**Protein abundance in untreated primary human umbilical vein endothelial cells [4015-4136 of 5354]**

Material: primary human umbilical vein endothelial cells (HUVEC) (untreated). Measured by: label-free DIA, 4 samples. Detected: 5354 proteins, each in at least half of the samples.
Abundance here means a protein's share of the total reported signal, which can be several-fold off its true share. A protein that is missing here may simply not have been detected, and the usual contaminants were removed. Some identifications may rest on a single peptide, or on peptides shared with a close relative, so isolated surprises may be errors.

- Protein adenylyltransferase SelO, mitochondrial (SELENOO); 21 ppm
- Transcriptional regulator QRICH1 (QRICH1); 21 ppm
- Cyclin-Y (CCNY); 21 ppm
- COMM domain-containing protein 7 (COMMD7); 21 ppm
- Thioredoxin, mitochondrial (TXN2); 21 ppm
- Protein phosphatase 1A (PPM1A); 21 ppm
- Calcium-transporting ATPase type 2C member 1 (ATP2C1); 21 ppm
- Leucine-rich repeat protein SHOC-2 (SHOC2); 21 ppm
- Glycine cleavage system H protein, mitochondrial (GCSH); 21 ppm
- WD repeat-containing protein 37 (WDR37); 21 ppm
- Uncharacterized protein FAM241A (FAM241A); 21 ppm
- Intraflagellar transport protein 25 homolog (IFT25); 21 ppm
- DNA replication complex GINS protein PSF3 (GINS3); 21 ppm
- ER lumen protein-retaining receptor 3 (KDELR3); 21 ppm
- Calcium uniporter regulatory subunit MCUb, mitochondrial (MCUB); 21 ppm
- Zinc finger protein ubi-d4 (DPF2); 21 ppm
- Small ribosomal subunit protein bS6m (MRPS6); 21 ppm
- Elongator complex protein 2 (ELP2); 21 ppm
- DNA repair endonuclease XPF (ERCC4); 21 ppm
- GRB2-related adapter protein (GRAP); 21 ppm
- Mitogen-activated protein kinase kinase kinase kinase 5 (MAP4K5); 21 ppm
- Protein YIPF4 (YIPF4); 21 ppm
- Selenoprotein M (SELENOM); 21 ppm
- Cleavage and polyadenylation specificity factor subunit 2 (CPSF2); 21 ppm
- Protein YIPF3 (YIPF3); 21 ppm
- Multiple myeloma tumor-associated protein 2 (MMTAG2); 21 ppm
- Golgi phosphoprotein 3-like (GOLPH3L); 21 ppm
- Filamin A-interacting protein 1-like (FILIP1L); 21 ppm
- Ribonuclease P protein subunit p25 (RPP25); 21 ppm
- Myeloid leukemia factor 2 (MLF2); 21 ppm
- Integrator complex subunit 14 (INTS14); 21 ppm
- Fibroblast growth factor 2 (FGF2); 20 ppm
- Nucleolar GTP-binding protein 2 (GNL2); 20 ppm
- Probable bifunctional dTTP/UTP pyrophosphatase/methyltransferase protein (ASMTL); 20 ppm
- Anthrax toxin receptor 2 (ANTXR2); 20 ppm
- Nuclear factor NF-kappa-B p100 subunit (NFKB2); 20 ppm
- WD repeat and HMG-box DNA-binding protein 1 (WDHD1); 20 ppm
- RAB7A-interacting MON1-CCZ1 complex subunit 1 (RIMOC1); 20 ppm
- Ribonuclease H2 subunit C (RNASEH2C); 20 ppm
- Nuclear cap-binding protein subunit 3 (NCBP3); 20 ppm
- Fragile X messenger ribonucleoprotein 1 (FMR1); 20 ppm
- Ribosyldihydronicotinamide dehydrogenase [quinone] (NQO2); 20 ppm
- SWI/SNF complex subunit SMARCC1 (SMARCC1); 20 ppm
- Cyclin-dependent kinase 7 (CDK7); 20 ppm
- Pre-mRNA-processing factor 17 (CDC40); 20 ppm
- 55 kDa erythrocyte membrane protein (MPP1); 20 ppm
- A-kinase anchor protein 8-like (AKAP8L); 20 ppm
- DnaJ homolog subfamily C member 5 (DNAJC5); 20 ppm
- Guanidinoacetate N-methyltransferase (GAMT); 20 ppm
- NAD-dependent protein deacetylase sirtuin-2 (SIRT2); 20 ppm
- DNA mismatch repair protein Mlh1 (MLH1); 20 ppm
- Gasdermin-E (GSDME); 20 ppm
- Poly(A)-specific ribonuclease PARN (PARN); 20 ppm
- BCL2/adenovirus E1B 19 kDa protein-interacting protein 2 (BNIP2); 20 ppm
- Ketosamine-3-kinase (FN3KRP); 20 ppm
- Inositol 1,4,5-trisphosphate-gated calcium channel ITPR3 (ITPR3); 20 ppm
- Transcription elongation factor A protein-like 4 (TCEAL4); 20 ppm
- Glycylpeptide N-tetradecanoyltransferase 2 (NMT2); 20 ppm
- RNA-binding protein NOB1 (NOB1); 20 ppm
- Inactive hydroxysteroid dehydrogenase-like protein 1 (HSDL1); 20 ppm
- Autophagy-related protein 16-1 (ATG16L1); 20 ppm
- Autophagy protein 5 (ATG5); 20 ppm
- Epsin-2 (EPN2); 20 ppm
- COMM domain-containing protein 8 (COMMD8); 20 ppm
- D-glutamate cyclase, mitochondrial (DGLUCY); 20 ppm
- Ubiquinone biosynthesis protein COQ9, mitochondrial (COQ9); 20 ppm
- Nucleoporin NUP42 (NUP42); 20 ppm
- Segment polarity protein dishevelled homolog DVL-3 (DVL3); 20 ppm
- PH-interacting protein (PHIP); 20 ppm
- Alpha-galactosidase A (GLA); 20 ppm
- SNF-related serine/threonine-protein kinase (SNRK); 20 ppm
- RAB11-binding protein RELCH (RELCH); 20 ppm
- Triokinase/FMN cyclase (TKFC); 20 ppm
- MICOS complex subunit MIC27 (APOOL); 20 ppm
- Tumor protein p63-regulated gene 1-like protein (TPRG1L); 20 ppm
- TSC22 domain family protein 2 (TSC22D2); 20 ppm
- Histone-lysine N-methyltransferase SETDB2 (SETDB2); 20 ppm
- ATP-dependent RNA helicase SUPV3L1, mitochondrial (SUPV3L1); 20 ppm
- Nuclear receptor coactivator 7 (NCOA7); 20 ppm
- RNA ligase 1 (RLIG1); 20 ppm
- Tetratricopeptide repeat protein 9C (TTC9C); 20 ppm
- Centriolin (CNTRL); 20 ppm
- Isochorismatase domain-containing protein 2 (ISOC2); 19 ppm
- Serine/threonine-protein kinase 10 (STK10); 19 ppm
- Protein diaphanous homolog 2 (DIAPH2); 19 ppm
- Glutamate--cysteine ligase catalytic subunit (GCLC); 19 ppm
- Small ribosomal subunit protein uS11m (MRPS11); 19 ppm
- Stearoyl-CoA desaturase 5 (SCD5); 19 ppm
- Basal cell adhesion molecule (BCAM); 19 ppm
- Solute carrier family 12 member 9 (SLC12A9); 19 ppm
- Serine/threonine-protein phosphatase 6 regulatory subunit 1 (PPP6R1); 19 ppm
- Integrator complex subunit 9 (INTS9); 19 ppm
- Ribose-5-phosphate isomerase (RPIA); 19 ppm
- COMM domain-containing protein 5 (COMMD5); 19 ppm
- Testis-expressed protein 264 (TEX264); 19 ppm
- Beta-1,3-glucosyltransferase (B3GLCT); 19 ppm
- 2-methoxy-6-polyprenyl-1,4-benzoquinol methylase, mitochondrial (COQ5); 19 ppm
- Histone deacetylase 7 (HDAC7); 19 ppm
- Putative RNA-binding protein 15B (RBM15B); 19 ppm
- Interferon regulatory factor 3 (IRF3); 19 ppm
- Ceramide synthase 5 (CERS5); 19 ppm
- E3 ubiquitin-protein ligase makorin-2 (MKRN2); 19 ppm
- Phosphatidylinositol 4-phosphate 5-kinase type-1 alpha (PIP5K1A); 19 ppm
- Prenylated Rab acceptor protein 1 (RABAC1); 19 ppm
- Small ribosomal subunit protein uS12m (MRPS12); 19 ppm
- Uveal autoantigen with coiled-coil domains and ankyrin repeats (UACA); 19 ppm
- DNA excision repair protein ERCC-6-like (ERCC6L); 19 ppm
- Adenylate kinase 4, mitochondrial (AK4); 19 ppm
- DnaJ homolog subfamily B member 14 (DNAJB14); 19 ppm
- Nuclear transcription factor Y subunit gamma (NFYC); 19 ppm
- Raftlin (RFTN1); 19 ppm
- Armadillo repeat-containing protein 1 (ARMC1); 19 ppm
- Protein FAM91A1 (FAM91A1); 19 ppm
- Transmembrane protein 184C (TMEM184C); 19 ppm
- DNA replication complex GINS protein PSF2 (GINS2); 19 ppm
- p21-activated protein kinase-interacting protein 1 (PAK1IP1); 19 ppm
- FUN14 domain-containing protein 2 (FUNDC2); 19 ppm
- LanC-like protein 2 (LANCL2); 19 ppm
- Pyrroline-5-carboxylate reductase 3 (PYCR3); 19 ppm
- Protein unc-13 homolog B (UNC13B); 19 ppm
- NADH-cytochrome b5 reductase 2 (CYB5R2); 19 ppm
- Lipid droplet assembly factor 1 (LDAF1); 19 ppm